Zinc finger FYVE domain-containing protein (Sara), Drosophila melanogaster

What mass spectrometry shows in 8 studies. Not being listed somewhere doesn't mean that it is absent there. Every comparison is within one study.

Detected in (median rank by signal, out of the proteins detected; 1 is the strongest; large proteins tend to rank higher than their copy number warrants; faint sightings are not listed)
* S2R+ cells | #790 of 4200 (1 study)
* head | #1500 of 5800 (2 studies, 370 to 2700)
* testis | #2300 of 5700 (1 study)
* prepupa | #3300 of 6900 (1 study)
* larva | #3300 of 5000 (1 study)

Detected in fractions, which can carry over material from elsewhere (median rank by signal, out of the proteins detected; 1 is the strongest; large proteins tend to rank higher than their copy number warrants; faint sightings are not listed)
* S2 cells, lipid droplets | #1100 of 4100 (1 study)

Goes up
* salm knockdown vs wild type, in indirect flight muscles of adult Drosophila melanogaster: 1.5-fold (n=2)

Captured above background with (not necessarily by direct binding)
* anti-BRP immunoprecipitation vs IgG control, in immunoprecipitates from synaptosome preparations of adult Drosophila melanogaster heads: 7.5-fold (n=4)